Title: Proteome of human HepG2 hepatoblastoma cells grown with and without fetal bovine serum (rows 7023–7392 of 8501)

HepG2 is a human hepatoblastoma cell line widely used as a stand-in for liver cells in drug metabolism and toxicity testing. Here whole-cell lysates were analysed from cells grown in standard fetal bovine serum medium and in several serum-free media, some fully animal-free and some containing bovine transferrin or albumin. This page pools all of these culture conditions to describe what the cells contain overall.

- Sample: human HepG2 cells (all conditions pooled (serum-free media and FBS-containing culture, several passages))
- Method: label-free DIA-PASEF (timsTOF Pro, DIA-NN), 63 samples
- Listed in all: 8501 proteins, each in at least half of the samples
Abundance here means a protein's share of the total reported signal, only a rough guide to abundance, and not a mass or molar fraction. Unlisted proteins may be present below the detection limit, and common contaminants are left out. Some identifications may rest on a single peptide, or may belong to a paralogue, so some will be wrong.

7023. GABPB1 (GA-binding protein subunit beta-1): 7.7 ppm, found in 61 of 63
7024. VANGL1 (Vang-like protein 1): 7.7 ppm
7025. PAQR9 (Membrane progestin receptor epsilon): 7.7 ppm
7026. LCAT (Phosphatidylcholine-sterol acyltransferase): 7.7 ppm, found in 62 of 63
7027. RNF169 (E3 ubiquitin-protein ligase RNF169): 7.7 ppm
7028. BAZ2B (Bromodomain adjacent to zinc finger domain protein 2B): 7.7 ppm, found in 61 of 63
7029. CEP104 (Centrosomal protein of 104 kDa): 7.7 ppm
7030. CEP41 (Centrosomal protein of 41 kDa): 7.7 ppm
7031. SH3BP5L (SH3 domain-binding protein 5-like): 7.7 ppm, found in 62 of 63
7032. CCDC186 (Coiled-coil domain-containing protein 186): 7.7 ppm
7033. PPM1L (Protein phosphatase 1L): 7.7 ppm, found in 51 of 63
7034. MMD (Monocyte to macrophage differentiation factor): 7.7 ppm, found in 61 of 63
7035. ZNF518A (Zinc finger protein 518A): 7.7 ppm, found in 60 of 63
7036. DLX6 (Homeobox protein DLX-6): 7.7 ppm
7037. PITHD1 (PITH domain-containing protein 1): 7.7 ppm, found in 62 of 63
7038. MSL1 (Male-specific lethal 1 homolog): 7.7 ppm
7039. CCDC91 (Coiled-coil domain-containing protein 91): 7.7 ppm
7040. SMC1B (Structural maintenance of chromosomes protein 1B): 7.7 ppm, found in 55 of 63
7041. FBXO45 (F-box/SPRY domain-containing protein 1): 7.7 ppm
7042. CBLB (E3 ubiquitin-protein ligase CBL-B): 7.7 ppm
7043. POLE2 (DNA polymerase epsilon subunit 2): 7.7 ppm
7044. PHLDA3 (Pleckstrin homology-like domain family A member 3): 7.7 ppm
7045. WDR73 (Integrator complex assembly factor WDR73): 7.7 ppm
7046. SNTA1 (Alpha-1-syntrophin): 7.7 ppm
7047. ETFRF1 (Electron transfer flavoprotein regulatory factor 1): 7.7 ppm
7048. TTF2 (Transcription termination factor 2): 7.7 ppm
7049. CDKN1B (Cyclin-dependent kinase inhibitor 1B): 7.7 ppm
7050. DCAF6 (DDB1- and CUL4-associated factor 6): 7.7 ppm, found in 62 of 63
7051. DCAF10 (DDB1- and CUL4-associated factor 10): 7.7 ppm
7052. TBX2 (T-box transcription factor TBX2): 7.7 ppm, found in 56 of 63
7053. ZFAND3 (AN1-type zinc finger protein 3): 7.6 ppm, found in 62 of 63
7054. AXIN2 (Axin-2): 7.6 ppm
7055. MAN2A2 (Alpha-mannosidase 2x): 7.6 ppm
7056. LCORL (Ligand-dependent nuclear receptor corepressor-like protein): 7.6 ppm
7057. CLASRP (CLK4-associating serine/arginine rich protein): 7.6 ppm
7058. TOR3A (Torsin-3A): 7.6 ppm, found in 53 of 63
7059. NCKAP5L (Nck-associated protein 5-like): 7.6 ppm
7060. NES (Nestin): 7.6 ppm, found in 56 of 63
7061. R3HDM1 (R3H domain-containing protein 1): 7.6 ppm
7062. FGD3 (FYVE, RhoGEF and PH domain-containing protein 3): 7.6 ppm, found in 60 of 63
7063. SPATA33 (Spermatogenesis-associated protein 33): 7.6 ppm, found in 62 of 63
7064. CDHR2 (Cadherin-related family member 2): 7.6 ppm
7065. PRR14 (Proline-rich protein 14): 7.6 ppm
7066. NUDT1 (Oxidized purine nucleoside triphosphate hydrolase): 7.6 ppm
7067. MROH1 (Maestro heat-like repeat-containing protein family member 1): 7.6 ppm
7068. KIAA0930 (Uncharacterized protein KIAA0930): 7.6 ppm, found in 58 of 63
7069. TCP11L1 (T-complex protein 11-like protein 1): 7.6 ppm, found in 62 of 63
7070. BBX (HMG box transcription factor BBX): 7.6 ppm
7071. HSP90AB4P (Putative heat shock protein HSP 90-beta 4): 7.6 ppm, found in 61 of 63
7072. TSC22D4 (TSC22 domain family protein 4): 7.5 ppm
7073. ABHD17B (Alpha/beta hydrolase domain-containing protein 17B): 7.5 ppm
7074. TBC1D7 (TBC1 domain family member 7): 7.5 ppm
7075. TGIF2 (Homeobox protein TGIF2): 7.5 ppm
7076. DGKA (Diacylglycerol kinase alpha): 7.5 ppm, found in 61 of 63
7077. XPR1 (Solute carrier family 53 member 1): 7.5 ppm
7078. ABRAXAS1 (BRCA1-A complex subunit Abraxas 1): 7.5 ppm
7079. HAUS1 (HAUS augmin-like complex subunit 1): 7.5 ppm
7080. IFT74 (Intraflagellar transport protein 74 homolog): 7.5 ppm
7081. TUBGCP5 (Gamma-tubulin complex component 5): 7.5 ppm
7082. POM121 (Nuclear envelope pore membrane protein POM 121): 7.5 ppm
7083. SYNGR1 (Synaptogyrin-1): 7.5 ppm, found in 62 of 63
7084. ISL2 (Insulin gene enhancer protein ISL-2): 7.5 ppm, found in 60 of 63
7085. SETDB1 (Histone-lysine N-methyltransferase SETDB1): 7.5 ppm
7086. SAMD4B (Protein Smaug homolog 2): 7.5 ppm
7087. ZNF639 (Zinc finger protein 639): 7.5 ppm
7088. APOBEC3F (DNA dC->dU-editing enzyme APOBEC-3F): 7.5 ppm
7089. RHOU (Rho-related GTP-binding protein RhoU): 7.5 ppm
7090. STK16 (Serine/threonine-protein kinase 16): 7.4 ppm
7091. MAFK (Transcription factor MafK): 7.4 ppm, found in 60 of 63
7092. ISG20 (Interferon-stimulated gene 20 kDa protein): 7.4 ppm
7093. IQGAP3 (Ras GTPase-activating-like protein IQGAP3): 7.4 ppm
7094. SARG (Specifically androgen-regulated gene protein): 7.4 ppm, found in 61 of 63
7095. MFHAS1 (Malignant fibrous histiocytoma-amplified sequence 1): 7.4 ppm, found in 57 of 63
7096. STARD9 (StAR-related lipid transfer protein 9): 7.4 ppm, found in 34 of 63
7097. SETD6 (N-lysine methyltransferase SETD6): 7.4 ppm
7098. HEXD (Hexosaminidase D): 7.4 ppm
7099. CRTC3 (CREB-regulated transcription coactivator 3): 7.4 ppm
7100. MSL3 (MSL complex subunit 3): 7.4 ppm
7101. TFAP4 (Transcription factor AP-4): 7.4 ppm
7102. DTX2 (Probable E3 ubiquitin-protein ligase DTX2): 7.4 ppm
7103. GPAT3 (Glycerol-3-phosphate acyltransferase 3): 7.4 ppm, found in 60 of 63
7104. MCRIP2 (MAPK regulated corepressor interacting protein 2): 7.4 ppm
7105. ANGEL1 (Protein angel homolog 1): 7.4 ppm, found in 61 of 63
7106. DAGLA (Diacylglycerol lipase-alpha): 7.4 ppm, found in 58 of 63
7107. DTWD2 (tRNA-uridine aminocarboxypropyltransferase 2): 7.4 ppm, found in 62 of 63
7108. ITGB4 (Integrin beta-4): 7.4 ppm
7109. CEMIP (Cell migration-inducing and hyaluronan-binding protein): 7.4 ppm, found in 62 of 63
7110. SLC27A3 (Long-chain fatty acid transport protein 3): 7.4 ppm, found in 62 of 63
7111. CCP110 (Centriolar coiled-coil protein of 110 kDa): 7.4 ppm, found in 52 of 63
7112. INIP (SOSS complex subunit C): 7.4 ppm, found in 59 of 63
7113. PPP1R18 (Phostensin): 7.4 ppm, found in 62 of 63
7114. FBXO17 (F-box only protein 17): 7.4 ppm
7115. VCAN (Versican core protein): 7.3 ppm, found in 57 of 63
7116. ZER1 (Protein zer-1 homolog): 7.3 ppm
7117. AP5M1 (AP-5 complex subunit mu-1): 7.3 ppm
7118. SIRT2 (NAD-dependent protein deacetylase sirtuin-2): 7.3 ppm
7119. TBC1D2 (TBC1 domain family member 2A): 7.3 ppm, found in 61 of 63
7120. EPC1 (Enhancer of polycomb homolog 1): 7.3 ppm
7121. CASKIN2 (Caskin-2): 7.3 ppm
7122. NACC2 (Nucleus accumbens-associated protein 2): 7.3 ppm
7123. BCHE (Cholinesterase): 7.3 ppm, found in 54 of 63
7124. RRAS (Ras-related protein R-Ras): 7.3 ppm
7125. PSMB10 (Proteasome subunit beta type-10): 7.3 ppm, found in 49 of 63
7126. TNFRSF19 (Tumor necrosis factor receptor superfamily member 19): 7.3 ppm, found in 58 of 63
7127. PTPN14 (Tyrosine-protein phosphatase non-receptor type 14): 7.3 ppm, found in 61 of 63
7128. MAB21L4 (Protein mab-21-like 4): 7.3 ppm, found in 52 of 63
7129. SSC4D (Scavenger receptor cysteine-rich domain-containing group B protein): 7.3 ppm
7130. TRIM3 (Tripartite motif-containing protein 3): 7.3 ppm
7131. FBXO21 (F-box only protein 21): 7.2 ppm, found in 52 of 63
7132. ANKRD10 (Ankyrin repeat domain-containing protein 10): 7.2 ppm
7133. CENATAC (Centrosomal AT-AC splicing factor): 7.2 ppm, found in 62 of 63
7134. TECPR1 (Tectonin beta-propeller repeat-containing protein 1): 7.2 ppm, found in 57 of 63
7135. KLHL11 (Kelch-like protein 11): 7.2 ppm
7136. HID1 (Protein HID1): 7.2 ppm
7137. SMUG1 (Single-strand selective monofunctional uracil DNA glycosylase): 7.2 ppm
7138. C9orf72 (Guanine nucleotide exchange factor C9orf72): 7.2 ppm, found in 61 of 63
7139. DNAJB9 (DnaJ homolog subfamily B member 9): 7.2 ppm, found in 61 of 63
7140. TMC7 (Transmembrane channel-like protein 7): 7.2 ppm, found in 61 of 63
7141. LATS1 (Serine/threonine-protein kinase LATS1): 7.2 ppm
7142. GID4 (Glucose-induced degradation protein 4 homolog): 7.2 ppm, found in 62 of 63
7143. DLG3 (Disks large homolog 3): 7.2 ppm
7144. PALLD (Palladin): 7.2 ppm, found in 62 of 63
7145. CRY2 (Cryptochrome-2): 7.2 ppm, found in 62 of 63
7146. IL13RA1 (Interleukin-13 receptor subunit alpha-1): 7.2 ppm, found in 58 of 63
7147. PLSCR3 (Phospholipid scramblase 3): 7.2 ppm
7148. XRCC3 (DNA repair protein XRCC3): 7.2 ppm, found in 62 of 63
7149. CPLX1 (Complexin-1): 7.2 ppm, found in 45 of 63
7150. SNX14 (Sorting nexin-14): 7.2 ppm
7151. CENPT (Centromere protein T): 7.2 ppm, found in 61 of 63
7152. CRLF3 (Cytokine receptor-like factor 3): 7.2 ppm
7153. RBP7 (Retinoid-binding protein 7): 7.2 ppm, found in 57 of 63
7154. STARD3 (StAR-related lipid transfer protein 3): 7.2 ppm
7155. FBXL3 (F-box/LRR-repeat protein 3): 7.1 ppm, found in 55 of 63
7156. ATP9B (Probable phospholipid-transporting ATPase IIB): 7.1 ppm
7157. CLSTN3 (Calsyntenin-3): 7.1 ppm, found in 59 of 63
7158. RAD1 (Cell cycle checkpoint protein RAD1): 7.1 ppm
7159. SH2B3 (SH2B adapter protein 3): 7.1 ppm, found in 52 of 63
7160. DIP2C (Disco-interacting protein 2 homolog C): 7.1 ppm, found in 62 of 63
7161. LMF1 (Lipase maturation factor 1): 7.1 ppm
7162. WWTR1 (WW domain-containing transcription regulator protein 1): 7.1 ppm, found in 60 of 63
7163. PSMG4 (Proteasome assembly chaperone 4): 7.1 ppm, found in 62 of 63
7164. UGCG (Ceramide glucosyltransferase): 7.1 ppm, found in 62 of 63
7165. HOMER2 (Homer protein homolog 2): 7.1 ppm, found in 62 of 63
7166. ICAM2 (Intercellular adhesion molecule 2): 7.1 ppm
7167. GARRE1 (Granule associated Rac and RHOG effector protein 1): 7.1 ppm
7168. ANKRD11 (Ankyrin repeat domain-containing protein 11): 7.1 ppm
7169. MED19 (Mediator of RNA polymerase II transcription subunit 19): 7.1 ppm, found in 62 of 63
7170. BLZF1 (Golgin-45): 7.1 ppm
7171. FLCN (Folliculin): 7.1 ppm
7172. DOT1L (Histone-lysine N-methyltransferase, H3 lysine-79 specific): 7 ppm
7173. RAD51AP1 (RAD51-associated protein 1): 7 ppm, found in 59 of 63
7174. INHBE (Inhibin beta E chain): 7 ppm
7175. NFILZ (NFIL3 like protein): 7 ppm, found in 51 of 63
7176. EPC2 (Enhancer of polycomb homolog 2): 7 ppm
7177. MYO10 (Unconventional myosin-X): 7 ppm, found in 61 of 63
7178. RC3H1 (Roquin-1): 7 ppm
7179. PTCD2 (Pentatricopeptide repeat-containing protein 2, mitochondrial): 7 ppm, found in 62 of 63
7180. ZNF268 (Zinc finger protein 268): 7 ppm
7181. VEZT (Vezatin): 7 ppm
7182. MTMR9 (Myotubularin-related protein 9): 7 ppm
7183. FBXW9 (F-box/WD repeat-containing protein 9): 7 ppm
7184. MRTFA (Myocardin-related transcription factor A): 7 ppm
7185. LRMDA (Leucine-rich melanocyte differentiation-associated protein): 7 ppm, found in 53 of 63
7186. C16orf87 (UPF0547 protein C16orf87): 7 ppm
7187. DENND5B (DENN domain-containing protein 5B): 7 ppm
7188. PGK2 (Phosphoglycerate kinase 2): 7 ppm, found in 57 of 63
7189. CDCA5 (Sororin): 7 ppm, found in 62 of 63
7190. ULK3 (Serine/threonine-protein kinase ULK3): 6.9 ppm
7191. SLC26A1 (Sulfate anion transporter 1): 6.9 ppm
7192. HNRNPA1L2 (Heterogeneous nuclear ribonucleoprotein A1-like 2): 6.9 ppm, found in 52 of 63
7193. TBC1D22B (TBC1 domain family member 22B): 6.9 ppm
7194. NEIL2 (Endonuclease 8-like 2): 6.9 ppm
7195. CCDC174 (Coiled-coil domain-containing protein 174): 6.9 ppm, found in 59 of 63
7196. GBP2 (Guanylate-binding protein 2): 6.9 ppm, found in 53 of 63
7197. ALKBH2 (DNA oxidative demethylase ALKBH2): 6.9 ppm, found in 61 of 63
7198. ZFYVE9 (Zinc finger FYVE domain-containing protein 9): 6.9 ppm
7199. INO80B (INO80 complex subunit B): 6.9 ppm
7200. CENPO (Centromere protein O): 6.9 ppm, found in 60 of 63
7201. NOPCHAP1 (NOP protein chaperone 1): 6.9 ppm
7202. NOCT (Nocturnin): 6.9 ppm, found in 62 of 63
7203. MBNL2 (Muscleblind-like protein 2): 6.9 ppm, found in 42 of 63
7204. EXT1 (Exostosin-1): 6.9 ppm
7205. SGK2 (Serine/threonine-protein kinase Sgk2): 6.9 ppm, found in 36 of 63
7206. SNAPC4 (snRNA-activating protein complex subunit 4): 6.9 ppm
7207. TMEM164 (Transmembrane protein 164): 6.9 ppm, found in 59 of 63
7208. SLC2A10 (Solute carrier family 2, facilitated glucose transporter member 10): 6.9 ppm
7209. UBE2J2 (Ubiquitin-conjugating enzyme E2 J2): 6.9 ppm, found in 62 of 63
7210. RUSC1 (AP-4 complex accessory subunit RUSC1): 6.9 ppm, found in 62 of 63
7211. MAGED4 (Melanoma-associated antigen D4): 6.9 ppm, found in 59 of 63
7212. Mgu (Uroporphyrinogen-III synthase): 6.9 ppm
7213. KLHL42 (Kelch-like protein 42): 6.8 ppm
7214. RNF34 (E3 ubiquitin-protein ligase RNF34): 6.8 ppm
7215. FOXA2 (Hepatocyte nuclear factor 3-beta): 6.8 ppm
7216. COP1 (E3 ubiquitin-protein ligase COP1): 6.8 ppm
7217. PIGH (Phosphatidylinositol N-acetylglucosaminyltransferase subunit H): 6.8 ppm
7218. GUCD1 (Protein GUCD1): 6.8 ppm, found in 62 of 63
7219. CD302 (CD302 antigen): 6.8 ppm
7220. TMEM161B (Transmembrane protein 161B): 6.8 ppm, found in 59 of 63
7221. PTEN (Phosphatidylinositol 3,4,5-trisphosphate 3-phosphatase and dual-specificity protein phosphatase PTEN): 6.8 ppm
7222. F13A1 (Coagulation factor XIII A chain): 6.8 ppm, found in 37 of 63
7223. GNG12 (Guanine nucleotide-binding protein G(I)/G(S)/G(O) subunit gamma-12): 6.8 ppm, found in 62 of 63
7224. PLEKHO2 (Pleckstrin homology domain-containing family O member 2): 6.8 ppm, found in 62 of 63
7225. NPRL3 (GATOR1 complex protein NPRL3): 6.8 ppm
7226. ST3GAL4 (CMP-N-acetylneuraminate-beta-galactosamide-alpha-2,3-sialyltransferase 4): 6.8 ppm, found in 41 of 63
7227. KPNA5 (Importin subunit alpha-6): 6.8 ppm
7228. JUNB (Transcription factor JunB): 6.8 ppm, found in 57 of 63
7229. KIZ (Centrosomal protein kizuna): 6.8 ppm, found in 61 of 63
7230. MAP3K20 (Mitogen-activated protein kinase kinase kinase 20): 6.8 ppm
7231. RBL1 (Retinoblastoma-like protein 1): 6.8 ppm
7232. NSMAF (Protein FAN): 6.8 ppm
7233. MKNK1 (MAP kinase-interacting serine/threonine-protein kinase 1): 6.8 ppm, found in 53 of 63
7234. SEC61A2 (Protein transport protein Sec61 subunit alpha isoform 2): 6.8 ppm, found in 61 of 63
7235. KLHDC3 (Kelch domain-containing protein 3): 6.8 ppm
7236. MPZL2 (Myelin protein zero-like protein 2): 6.8 ppm
7237. NUSAP1 (Nucleolar and spindle-associated protein 1): 6.8 ppm, found in 62 of 63
7238. C18orf21 (UPF0711 protein C18orf21): 6.8 ppm, found in 55 of 63
7239. PITPNM1 (Membrane-associated phosphatidylinositol transfer protein 1): 6.8 ppm
7240. LAGE3 (EKC/KEOPS complex subunit LAGE3): 6.7 ppm
7241. SLC36A1 (Proton-coupled amino acid transporter 1): 6.7 ppm
7242. SALL1 (Sal-like protein 1): 6.7 ppm, found in 62 of 63
7243. CAVIN2 (Caveolae-associated protein 2): 6.7 ppm, found in 54 of 63
7244. SLC22A7 (Solute carrier family 22 member 7): 6.7 ppm, found in 45 of 63
7245. L3MBTL3 (Lethal(3)malignant brain tumor-like protein 3): 6.7 ppm
7246. APLF (Aprataxin and PNK-like factor): 6.7 ppm
7247. PKN3 (Serine/threonine-protein kinase N3): 6.7 ppm
7248. ARFGEF3 (Brefeldin A-inhibited guanine nucleotide-exchange protein 3): 6.7 ppm
7249. EEF1AKMT1 (EEF1A lysine methyltransferase 1): 6.7 ppm, found in 62 of 63
7250. VLDLR (Very low-density lipoprotein receptor): 6.7 ppm, found in 59 of 63
7251. CYP1A1 (Cytochrome P450 1A1): 6.7 ppm, found in 61 of 63
7252. KDM2B (Lysine-specific demethylase 2B): 6.7 ppm
7253. SZRD1 (SUZ RNA-binding domain-containing): 6.7 ppm, found in 60 of 63
7254. MICB (MHC class I polypeptide-related sequence B): 6.7 ppm, found in 59 of 63
7255. HMMR (Hyaluronan mediated motility receptor): 6.7 ppm, found in 62 of 63
7256. ZNF609 (Zinc finger protein 609): 6.7 ppm
7257. ZNF195 (Zinc finger protein 195): 6.7 ppm
7258. UBXN2A (UBX domain-containing protein 2A): 6.7 ppm
7259. TMEM219 (Insulin-like growth factor-binding protein 3 receptor): 6.7 ppm, found in 60 of 63
7260. ZFYVE27 (Protrudin): 6.7 ppm
7261. CDC42BPA (Serine/threonine-protein kinase MRCK alpha): 6.7 ppm
7262. TM2D3 (TM2 domain-containing protein 3): 6.7 ppm, found in 47 of 63
7263. CKAP2 (Cytoskeleton-associated protein 2): 6.7 ppm
7264. C1orf174 (UPF0688 protein C1orf174): 6.7 ppm, found in 61 of 63
7265. PIK3R2 (Phosphatidylinositol 3-kinase regulatory subunit beta): 6.7 ppm
7266. UGT1A1 (UDP-glucuronosyltransferase 1A1): 6.7 ppm, found in 53 of 63
7267. MFSD6 (Major facilitator superfamily domain-containing protein 6): 6.7 ppm, found in 51 of 63
7268. SLC6A12 (Sodium- and chloride-dependent betaine transporter): 6.7 ppm, found in 55 of 63
7269. PIGB (GPI alpha-1,2-mannosyltransferase 3): 6.7 ppm, found in 61 of 63
7270. IL17RA (Interleukin-17 receptor A): 6.7 ppm
7271. ZFPM1 (Zinc finger protein ZFPM1): 6.6 ppm
7272. PXDC1 (PX domain-containing protein 1): 6.6 ppm, found in 58 of 63
7273. SPINDOC (Spindlin interactor and repressor of chromatin-binding protein): 6.6 ppm
7274. NUF2 (Kinetochore protein Nuf2): 6.6 ppm, found in 60 of 63
7275. GUCY2C (Guanylyl cyclase C): 6.6 ppm, found in 49 of 63
7276. ESS2 (Splicing factor ESS-2 homolog): 6.6 ppm
7277. UPRT (Uracil phosphoribosyltransferase homolog): 6.6 ppm
7278. NEDD9 (Enhancer of filamentation 1): 6.6 ppm, found in 61 of 63
7279. EHBP1L1 (EH domain-binding protein 1-like protein 1): 6.6 ppm
7280. SERINC5 (Serine incorporator 5): 6.6 ppm, found in 55 of 63
7281. GEN1 (Flap endonuclease GEN homolog 1): 6.6 ppm, found in 60 of 63
7282. PACS2 (Phosphofurin acidic cluster sorting protein 2): 6.6 ppm
7283. LOXL4 (Lysyl oxidase homolog 4): 6.6 ppm, found in 58 of 63
7284. CEP76 (Centrosomal protein of 76 kDa): 6.6 ppm, found in 59 of 63
7285. KBTBD6 (Kelch repeat and BTB domain-containing protein 6): 6.6 ppm
7286. UBE2T (Ubiquitin-conjugating enzyme E2 T): 6.6 ppm
7287. CHFR (E3 ubiquitin-protein ligase CHFR): 6.6 ppm
7288. TRIM38 (E3 ubiquitin-protein ligase TRIM38): 6.6 ppm
7289. FBH1 (F-box DNA helicase 1): 6.5 ppm
7290. PHLPP2 (PH domain leucine-rich repeat-containing protein phosphatase 2): 6.5 ppm
7291. CCDC106 (Coiled-coil domain-containing protein 106): 6.5 ppm, found in 55 of 63
7292. PTPN3 (Tyrosine-protein phosphatase non-receptor type 3): 6.5 ppm, found in 62 of 63
7293. RILPL2 (RILP-like protein 2): 6.5 ppm, found in 61 of 63
7294. PSEN1 (Presenilin-1): 6.5 ppm, found in 59 of 63
7295. CKS1B (Cyclin-dependent kinases regulatory subunit 1): 6.5 ppm, found in 55 of 63
7296. PEX2 (Peroxisome biogenesis factor 2): 6.5 ppm, found in 62 of 63
7297. SEMA7A (Semaphorin-7A): 6.5 ppm
7298. TMEM184C (Transmembrane protein 184C): 6.5 ppm, found in 59 of 63
7299. APBA3 (Amyloid-beta A4 precursor protein-binding family A member 3): 6.5 ppm, found in 62 of 63
7300. PAN2 (PAN2-PAN3 deadenylation complex catalytic subunit PAN2): 6.5 ppm
7301. JMY (Junction-mediating and -regulatory protein): 6.5 ppm, found in 59 of 63
7302. SLC27A5 (Long-chain fatty acid transport protein 5): 6.5 ppm, found in 61 of 63
7303. TCEANC2 (Transcription elongation factor A N-terminal and central domain-containing protein 2): 6.5 ppm
7304. EIF4EBP1 (Eukaryotic translation initiation factor 4E-binding protein 1): 6.5 ppm, found in 59 of 63
7305. SPTBN2 (Spectrin beta chain, non-erythrocytic 2): 6.5 ppm, found in 60 of 63
7306. ZSCAN21 (Zinc finger and SCAN domain-containing protein 21): 6.5 ppm, found in 47 of 63
7307. GEMIN7 (Gem-associated protein 7): 6.5 ppm, found in 53 of 63
7308. UBOX5 (RING finger protein 37): 6.5 ppm
7309. COX16 (Cytochrome c oxidase assembly protein COX16 homolog, mitochondrial): 6.5 ppm
7310. KRIT1 (Krev interaction trapped protein 1): 6.5 ppm, found in 62 of 63
7311. ZNF331 (Zinc finger protein 331): 6.5 ppm, found in 62 of 63
7312. LARP1B (La-related protein 1B): 6.5 ppm, found in 61 of 63
7313. ANG (Angiogenin): 6.5 ppm, found in 60 of 63
7314. DOP1A (Protein DOP1A): 6.4 ppm, found in 57 of 63
7315. MAPDA (N6-Methyl-AMP deaminase): 6.4 ppm, found in 60 of 63
7316. TRAPPC2/TRAPPC2B (Trafficking protein particle complex subunit 2): 6.4 ppm
7317. CRCP (DNA-directed RNA polymerase III subunit RPC9): 6.4 ppm
7318. MYO5A (Unconventional myosin-Va): 6.4 ppm
7319. LRATD2 (Protein LRATD2): 6.4 ppm, found in 60 of 63
7320. ZEB1 (Zinc finger E-box-binding homeobox 1): 6.4 ppm
7321. UPP1 (Uridine phosphorylase 1): 6.4 ppm, found in 59 of 63
7322. NBR1 (Next to BRCA1 gene 1 protein): 6.4 ppm, found in 62 of 63
7323. TLCD1 (TLC domain-containing protein 1): 6.4 ppm, found in 61 of 63
7324. SP5 (Transcription factor Sp5): 6.4 ppm
7325. TTC39C (Tetratricopeptide repeat protein 39C): 6.4 ppm, found in 44 of 63
7326. ANXA1 (Annexin A1): 6.4 ppm, found in 61 of 63
7327. PTPRJ (Receptor-type tyrosine-protein phosphatase eta): 6.4 ppm, found in 60 of 63
7328. TOPORS (E3 ubiquitin-protein ligase Topors): 6.4 ppm
7329. CCDC88C (Protein Daple): 6.4 ppm
7330. SLC22A23 (Solute carrier family 22 member 23): 6.4 ppm
7331. ZDHHC4 (Palmitoyltransferase ZDHHC4): 6.4 ppm, found in 59 of 63
7332. TMEM129 (E3 ubiquitin-protein ligase TM129): 6.4 ppm
7333. AP5B1 (AP-5 complex subunit beta-1): 6.4 ppm
7334. PEX6 (Peroxisomal ATPase PEX6): 6.4 ppm
7335. USP33 (Ubiquitin carboxyl-terminal hydrolase 33): 6.4 ppm, found in 62 of 63
7336. LRP6 (Low-density lipoprotein receptor-related protein 6): 6.4 ppm
7337. ETV6 (Transcription factor ETV6): 6.3 ppm, found in 57 of 63
7338. FOXO3 (Forkhead box protein O3): 6.3 ppm, found in 62 of 63
7339. BRCA1 (Breast cancer type 1 susceptibility protein): 6.3 ppm, found in 51 of 63
7340. EFNB1 (Ephrin-B1): 6.3 ppm, found in 52 of 63
7341. GRAMD4 (GRAM domain-containing protein 4): 6.3 ppm, found in 62 of 63
7342. USP2 (Ubiquitin carboxyl-terminal hydrolase 2): 6.3 ppm, found in 56 of 63
7343. PSEN2 (Presenilin-2): 6.3 ppm, found in 51 of 63
7344. PLD6 (Mitochondrial cardiolipin hydrolase): 6.3 ppm
7345. WNK4 (Serine/threonine-protein kinase WNK4): 6.3 ppm
7346. PODXL (Podocalyxin): 6.3 ppm, found in 60 of 63
7347. DEPTOR (DEP domain-containing mTOR-interacting protein): 6.3 ppm, found in 48 of 63
7348. BTD (Biotinidase): 6.3 ppm, found in 61 of 63
7349. FRY (Protein furry homolog): 6.3 ppm
7350. ACVR1B (Activin receptor type-1B): 6.3 ppm, found in 56 of 63
7351. FGFR3 (Fibroblast growth factor receptor 3): 6.3 ppm, found in 49 of 63
7352. UBE2A (Ubiquitin-conjugating enzyme E2 A): 6.3 ppm, found in 38 of 63
7353. BLTP3B (Bridge-like lipid transfer protein family member 3B): 6.3 ppm
7354. CPEB4 (Cytoplasmic polyadenylation element-binding protein 4): 6.3 ppm
7355. SETD9 (SET domain-containing protein 9): 6.3 ppm
7356. TGS1 (Trimethylguanosine synthase): 6.3 ppm
7357. FRMD3 (FERM domain-containing protein 3): 6.3 ppm, found in 50 of 63
7358. MFSD8 (Major facilitator superfamily domain-containing protein 8): 6.3 ppm, found in 61 of 63
7359. CYP8B1 (7-alpha-hydroxycholest-4-en-3-one 12-alpha-hydroxylase): 6.3 ppm
7360. CMTR2 (Cap-specific mRNA (nucleoside-2'-O-)-methyltransferase 2): 6.3 ppm
7361. PDCD7 (Programmed cell death protein 7): 6.3 ppm
7362. NMI (N-myc-interactor): 6.3 ppm, found in 60 of 63
7363. C1orf43 (Protein C1orf43): 6.3 ppm, found in 61 of 63
7364. RUNDC1 (RUN domain-containing protein 1): 6.2 ppm, found in 48 of 63
7365. SNRNP35 (U11/U12 small nuclear ribonucleoprotein 35 kDa protein): 6.2 ppm
7366. CASD1 (N-acetylneuraminate (7)9-O-acetyltransferase): 6.2 ppm
7367. FANCB (Fanconi anemia group B protein): 6.2 ppm
7368. BLM (RecQ-like DNA helicase BLM): 6.2 ppm
7369. ALKBH7 (Alpha-ketoglutarate-dependent dioxygenase alkB homolog 7, mitochondrial): 6.2 ppm
7370. ARL8A (ADP-ribosylation factor-like protein 8A): 6.2 ppm, found in 58 of 63
7371. RIPK4 (Receptor-interacting serine/threonine-protein kinase 4): 6.2 ppm, found in 59 of 63
7372. CDC25C (M-phase inducer phosphatase 3): 6.2 ppm
7373. FOXO1 (Forkhead box protein O1): 6.2 ppm, found in 62 of 63
7374. CDC45 (Cell division control protein 45 homolog): 6.2 ppm
7375. ZCRB1 (Zinc finger CCHC-type and RNA-binding motif-containing protein 1): 6.2 ppm
7376. SOX6 (Transcription factor SOX-6): 6.2 ppm
7377. INO80E (INO80 complex subunit E): 6.2 ppm, found in 61 of 63
7378. LRP5 (Low-density lipoprotein receptor-related protein 5): 6.2 ppm, found in 60 of 63
7379. APBB2 (Amyloid beta precursor protein binding family B member 2): 6.2 ppm, found in 55 of 63
7380. ABHD3 (Phospholipase ABHD3): 6.2 ppm, found in 61 of 63
7381. LIMD2 (LIM domain-containing protein 2): 6.2 ppm, found in 58 of 63
7382. EVI5 (Ecotropic viral integration site 5 protein homolog): 6.2 ppm
7383. FGFR1OP2 (FGFR1 oncogene partner 2): 6.2 ppm
7384. TP53 (Cellular tumor antigen p53): 6.2 ppm, found in 62 of 63
7385. SCOC (Short coiled-coil protein): 6.1 ppm
7386. ARV1 (Protein ARV1): 6.1 ppm
7387. IFFO1 (Non-homologous end joining factor IFFO1): 6.1 ppm, found in 61 of 63
7388. NDEL1 (Nuclear distribution protein nudE-like 1): 6.1 ppm, found in 60 of 63
7389. BBS1 (BBSome complex member BBS1): 6.1 ppm, found in 57 of 63
7390. MB21D2 (Nucleotidyltransferase MB21D2): 6.1 ppm, found in 52 of 63
7391. LIMD1 (LIM domain-containing protein 1): 6.1 ppm
7392. ZNF121 (Zinc finger protein 121): 6.1 ppm